# Plasma proteome of hospitalised COVID-19 patients (human)

Blood plasma was collected repeatedly from people admitted to hospital with PCR-confirmed SARS-CoV-2 infection, so that samples span different days and severities of disease. Undepleted plasma was digested and measured by fast data-independent acquisition mass spectrometry, which mainly captures the abundant proteins secreted into blood by the liver and immune system. All patients and time points are pooled here.

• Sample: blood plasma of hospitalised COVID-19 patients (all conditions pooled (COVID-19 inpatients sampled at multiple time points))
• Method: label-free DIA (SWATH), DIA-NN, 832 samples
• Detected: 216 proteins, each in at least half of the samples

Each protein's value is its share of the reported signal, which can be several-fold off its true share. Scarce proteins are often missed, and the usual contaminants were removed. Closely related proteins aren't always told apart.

| symbol | abundance (%) | detected in |
| --- | --- | --- |
| ALB | 21 | 832/832 |
| HP | 5.4 | 832/832 |
| SERPINA1 | 5 | 832/832 |
| IGHG1 | 5 | 832/832 |
| APOA1 | 5 | 832/832 |
| FGA | 3.6 | 832/832 |
| FGG | 3.5 | 824/832 |
| IGLL5 | 3.3 | 832/832 |
| FGB | 3.2 | 831/832 |
| IGKC | 2.9 | 832/832 |
| TF | 2.4 | 832/832 |
| HPX | 1.4 | 832/832 |
| IGHA1 | 1.4 | 832/832 |
| A2M | 1.4 | 832/832 |
| ORM1 | 1.4 | 832/832 |
| SERPINA3 | 1.3 | 832/832 |
| IGHG2 | 1.2 | 832/832 |
| IGHG3 | 1.2 | 832/832 |
| IGHA2 | 1.1 | 832/832 |
| IGKV3-20 | 1.1 | 832/832 |
| C3 | 1 | 832/832 |
| HPR | 0.92 | 824/832 |
| IGKV4-1 | 0.82 | 832/832 |
| IGKV3-15 | 0.8 | 832/832 |
| IGLC7/IGLL5 | 0.78 | 826/832 |
| IGLC2/IGLC3 | 0.74 | 826/832 |
| IGHM | 0.71 | 832/832 |
| C1S | 0.61 | 832/832 |
| C4A/C4B | 0.61 | 832/832 |
| IGKV3-11 | 0.6 | 827/832 |
| SERPING1 | 0.59 | 832/832 |
| APOC3 | 0.58 | 832/832 |
| ITIH4 | 0.58 | 832/832 |
| CP | 0.54 | 832/832 |
| APOA2 | 0.5 | 832/832 |
| VTN | 0.47 | 832/832 |
| IGHG4 | 0.47 | 830/832 |
| KNG1 | 0.46 | 832/832 |
| VWF | 0.45 | 800/832 |
| PZP | 0.42 | 720/832 |
| HBD/HBB | 0.42 | 832/832 |
| ORM2 | 0.41 | 832/832 |
| AMBP | 0.4 | 832/832 |
| CLU | 0.39 | 832/832 |
| CFB | 0.35 | 832/832 |
| APOH | 0.35 | 832/832 |
| AZGP1 | 0.35 | 832/832 |
| A1BG | 0.34 | 832/832 |
| SAA1 | 0.34 | 775/832 |
| C4BPA | 0.33 | 832/832 |
| SERPINC1 | 0.32 | 832/832 |
| LRG1 | 0.32 | 832/832 |
| APOB | 0.31 | 832/832 |
| PLG | 0.31 | 832/832 |
| CFH | 0.31 | 832/832 |
| APOC2 | 0.3 | 832/832 |
| GC | 0.27 | 832/832 |
| F2 | 0.26 | 832/832 |
| HBA1 | 0.25 | 832/832 |
| C9 | 0.25 | 832/832 |
| ITIH2 | 0.25 | 832/832 |
| S100A9 | 0.23 | 619/832 |
| LPA | 0.23 | 792/832 |
| KLKB1 | 0.23 | 832/832 |
| AHSG | 0.23 | 832/832 |
| IGKV3D-20/IGKV3-20 | 0.23 | 832/832 |
| IGKV2-30 | 0.23 | 809/832 |
| HRG | 0.22 | 832/832 |
| C1QC | 0.22 | 832/832 |
| HBB | 0.21 | 832/832 |
| IGHV3-64D | 0.21 | 829/832 |
| APOE | 0.19 | 832/832 |
| ITIH1 | 0.18 | 832/832 |
| APOA4 | 0.17 | 832/832 |
| C5 | 0.17 | 832/832 |
| GSN | 0.17 | 832/832 |
| CD14 | 0.17 | 832/832 |
| SAA4 | 0.14 | 832/832 |
| SERPINF2 | 0.13 | 832/832 |
| APOD | 0.13 | 832/832 |
| SERPIND1 | 0.12 | 832/832 |
| FN1 | 0.12 | 832/832 |
| C8B | 0.12 | 832/832 |
| CD5L | 0.12 | 832/832 |
| CRP | 0.12 | 805/832 |
| IGHV3-7 | 0.11 | 811/832 |
| SAA2 | 0.11 | 543/832 |
| JCHAIN | 0.11 | 832/832 |
| IGHV3-23 | 0.11 | 828/832 |
| RBP4 | 0.11 | 832/832 |
| C1QB | 0.11 | 832/832 |
| APOC1 | 0.11 | 832/832 |
| IGHV3-49 | 0.11 | 829/832 |
| IGKV1-5 | 0.1 | 806/832 |
| AGT | 0.098 | 832/832 |
| C4B | 0.096 | 832/832 |
| CFI | 0.093 | 832/832 |
| ITIH3 | 0.087 | 832/832 |
| IGHV3-13 | 0.079 | 746/832 |
| PON1 | 0.076 | 832/832 |
| IGFBP2 | 0.072 | 477/832 |
| IGLV3-19 | 0.071 | 786/832 |
| LBP | 0.069 | 832/832 |
| SERPINA6 | 0.069 | 831/832 |
| C7 | 0.068 | 832/832 |
| FCGBP | 0.067 | 810/832 |
| C6 | 0.066 | 832/832 |
| B2M | 0.066 | 599/832 |
| IGHV3-72 | 0.065 | 800/832 |
| APOL1 | 0.064 | 830/832 |
| C4BPB | 0.062 | 832/832 |
| C1R | 0.06 | 832/832 |
| LUM | 0.058 | 832/832 |
| PGLYRP2 | 0.057 | 832/832 |
| IGLV8-61 | 0.056 | 703/832 |
| ACTB/ACTG1 | 0.055 | 633/832 |
| CFD | 0.054 | 799/832 |
| C8A | 0.054 | 832/832 |
| SERPINF1 | 0.051 | 832/832 |
| C1QA | 0.05 | 826/832 |
| AFM | 0.049 | 832/832 |
| C2 | 0.049 | 832/832 |
| CPB2 | 0.046 | 832/832 |
| F10 | 0.046 | 829/832 |
| IGKV1-17 | 0.045 | 830/832 |
| FBLN1 | 0.044 | 830/832 |
| HABP2 | 0.043 | 829/832 |
| IGLV1-44/IGLV1-47 | 0.041 | 667/832 |
| IGHV3-30/IGHV3-30-5 | 0.041 | 827/832 |
| IGHV3-43D | 0.04 | 769/832 |
| IGLV1-51 | 0.04 | 760/832 |
| ECM1 | 0.039 | 825/832 |
| CPN2 | 0.039 | 832/832 |
| IGKV2-24 | 0.038 | 758/832 |
| SERPINA7 | 0.037 | 832/832 |
| TTR | 0.036 | 832/832 |
| PROS1 | 0.036 | 832/832 |
| IGHV5-51 | 0.036 | 832/832 |
| FCN3 | 0.035 | 827/832 |
| CFP | 0.035 | 782/832 |
| C8G | 0.033 | 832/832 |
| IGHV1-69 | 0.032 | 715/832 |
| SERPINA4 | 0.031 | 826/832 |
| IGKV1-16 | 0.031 | 819/832 |
| CFHR2 | 0.03 | 820/832 |
| F12 | 0.029 | 831/832 |
| F11 | 0.029 | 821/832 |
| F13B | 0.027 | 832/832 |
| FETUB | 0.026 | 721/832 |
| GPX3 | 0.025 | 832/832 |
| IGHV1-46 | 0.025 | 772/832 |
| IGHV1-2 | 0.025 | 716/832 |
| CPN1 | 0.024 | 832/832 |
| F13A1 | 0.023 | 762/832 |
| IGHV1-24 | 0.022 | 635/832 |
| IGHV1-69D/IGHV1-69 | 0.022 | 656/832 |
| APCS | 0.021 | 541/832 |
| F9 | 0.021 | 831/832 |
| IGLV1-40 | 0.02 | 599/832 |
| APOF | 0.02 | 819/832 |
| APOM | 0.02 | 816/832 |
| IGHV3-15 | 0.019 | 806/832 |
| GPLD1 | 0.019 | 827/832 |
| IGLV3-21 | 0.019 | 722/832 |
| ATRN | 0.019 | 831/832 |
| PIGR | 0.018 | 788/832 |
| C1RL | 0.017 | 831/832 |
| CST3 | 0.017 | 773/832 |
| CA1 | 0.016 | 648/832 |
| IGKV1D-8 | 0.016 | 719/832 |
| IGFALS | 0.016 | 768/832 |
| IGHV1-18 | 0.015 | 643/832 |
| CFHR1 | 0.015 | 734/832 |
| IGHV3-64 | 0.015 | 619/832 |
| IGHV6-1 | 0.015 | 727/832 |
| IGHD | 0.014 | 625/832 |
| CLEC3B | 0.012 | 828/832 |
| IGLV3-9 | 0.012 | 714/832 |
| IGLV3-10 | 0.012 | 681/832 |
| SELL | 0.012 | 730/832 |
| CD44 | 0.012 | 759/832 |
| PPBP | 0.012 | 730/832 |
| IGHV3-74 | 0.011 | 722/832 |
| SHBG | 0.011 | 811/832 |
| SERPINA10 | 0.011 | 809/832 |
| LYZ | 0.011 | 779/832 |
| IGKV1-27 | 0.011 | 484/832 |
| MBL2 | 0.01 | 698/832 |
| LCAT | 0.0091 | 792/832 |
| PRG4 | 0.0088 | 809/832 |
| F5 | 0.0088 | 828/832 |
| LGALS3BP | 0.0088 | 813/832 |
| SERPINA5 | 0.008 | 656/832 |
| TGFBI | 0.008 | 669/832 |
| MASP1 | 0.0074 | 753/832 |
| CFHR5 | 0.0071 | 653/832 |
| BTD | 0.0068 | 603/832 |
| IGLV2-18 | 0.0067 | 601/832 |
| APOC4 | 0.0065 | 488/832 |
| IGKV6-21 | 0.006 | 511/832 |
| MASP2 | 0.0058 | 538/832 |
| CNDP1 | 0.0058 | 753/832 |
| IGLV3-16/IGLV3-10 | 0.0057 | 469/832 |
| FCGR3A | 0.0057 | 518/832 |
| BCHE | 0.0053 | 505/832 |
| IGHV1-3 | 0.0051 | 445/832 |
| THBS1 | 0.0051 | 461/832 |
| S100A8 | 0.0049 | 461/832 |
| ACTBL2 | 0.0049 | 577/832 |
| MST1 | 0.0047 | 692/832 |
| EFEMP1 | 0.0043 | 646/832 |
| HGFAC | 0.0042 | 460/832 |
| PF4 | 0.0036 | 481/832 |
| IGLV3-27 | 0.0036 | 498/832 |
| IGHV4-4 | 0.0029 | 427/832 |
| PRDX2 | 0.0027 | 441/832 |

Values are each protein's share of total measured signal, not absolute amounts, and the samples are repeated draws over time from a much smaller number of patients. Albumin leads the list, followed by the familiar high-abundance plasma proteins: immunoglobulins, apolipoprotein A-I, transferrin, the three fibrinogen chains and complement factors. Acute-phase proteins such as haptoglobin, alpha-1-antitrypsin and alpha-1-acid glycoprotein rank high, as expected in an inflamed patient group, and serum amyloid A-1 is also detected. Haemoglobin chains appear at low levels, which likely reflects some red-cell lysis during blood handling.